## mreC (Cell shape-determining protein MreC), Bacillus subtilis [Q01466]

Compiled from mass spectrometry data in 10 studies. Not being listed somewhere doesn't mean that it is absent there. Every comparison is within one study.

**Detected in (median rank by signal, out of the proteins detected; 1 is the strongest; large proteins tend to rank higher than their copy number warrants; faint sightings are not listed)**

cultured cells — rank 660 of 1700 (7 studies, 520 to 930)
pellicle biofilm — rank 870 of 2500 (1 study)
spores — rank 1100 of 1800 (1 study)

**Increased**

Bacillus subtilis cultures grown in LB medium at 37 °C | ymcA deletion vs wild type, before heat shock | 2-fold (n=3)
Bacillus subtilis 168 cells grown in LB | ymcA deletion vs (p)ppGpp0 parent, late exponential phase | 1.8-fold (n=4)

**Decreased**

crude membrane fraction of Bacillus subtilis 168 carrying pRAG3::isaA grown in LB medium | subtilin-induced IsaA production (2 h) vs non-induced | quantified only in non-induced (n=3)
Bacillus subtilis PY79 wild-type cells | 3% ethanol (60 min) vs untreated | 1.6-fold (n=3)
Bacillus subtilis PY79 cells with clean deletion of rsbRA-rsbS and all other stressosome components | 3% ethanol (60 min) vs untreated, in stressosome deletion strain | 1.9-fold (n=3)
Bacillus subtilis PY79 cells with stop codons in rsbRA and rsbS and deletion of other stressosome components | 3% ethanol (60 min) vs untreated, in rsbRA/rsbS stop-codon strain | 2.1-fold (n=3)
Bacillus subtilis 168 cells grown in LB | transition phase vs late exponential phase, wild type | 1.9-fold (n=4)
Bacillus subtilis 168 cells grown in LB | transition phase vs late exponential phase, ymcA deletion | 1.6-fold (n=4)
pellicle biofilm of Bacillus subtilis NCIB 3610 | 32 h vs 8 h of biofilm growth | 2-fold (n=3)